Xenopus tropicalis Myotrophin (mtpn)

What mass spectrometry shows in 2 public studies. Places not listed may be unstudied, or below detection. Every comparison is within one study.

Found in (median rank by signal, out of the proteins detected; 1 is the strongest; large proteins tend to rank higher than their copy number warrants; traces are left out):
• embryo  no. 720 of 1900 (1 study)
• toe tip  no. 810 of 2300 (1 study)
• back skin  no. 940 of 2100 (1 study)
• toe tip with claw  no. 1000 of 2100 (1 study)